MICALL2 (MICAL like 2), Sus scrofa

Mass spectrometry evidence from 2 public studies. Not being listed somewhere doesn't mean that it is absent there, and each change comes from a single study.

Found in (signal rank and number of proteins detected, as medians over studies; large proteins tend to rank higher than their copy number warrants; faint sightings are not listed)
• jejunum [rank 1700 of 3500 (1 study)]
• pancreatic ductal organoids [rank 4000 of 8300 (1 study)]

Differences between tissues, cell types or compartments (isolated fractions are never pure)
• gastrointestinal mucus of adult pig | jejunum vs proximal colon | 1.4x higher (n=3)